MSMEG_4399 – Mucin, Mycolicibacterium smegmatis

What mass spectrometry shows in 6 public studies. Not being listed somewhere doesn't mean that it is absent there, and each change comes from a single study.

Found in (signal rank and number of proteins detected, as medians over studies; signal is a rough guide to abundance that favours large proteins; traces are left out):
  cultured cells | rank 1100 of 3200 (6 studies, 500 to 2000)

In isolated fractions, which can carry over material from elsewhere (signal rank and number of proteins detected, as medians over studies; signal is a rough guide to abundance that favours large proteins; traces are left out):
  cultured cells, ribosomes | rank 340 of 3100 (1 study)

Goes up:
  zinc-limited vs zinc-replete medium, in Mycolicibacterium smegmatis mc2155 wild-type cultures: 6.7x (n=3)

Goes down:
  heat shock 45 °C for 3 h vs 37 °C, wild type, in Mycolicibacterium smegmatis MC2 155 cultures grown in 7H9 medium: 1.6x (n=3)
  ΔaltRP deletion vs ΔaltRP complemented with the altRP operon, zinc-limited, in cell lysates of Mycolicibacterium smegmatis mc2155 cultured in Sauton's medium without zinc supplementation: 4.4x (n=5)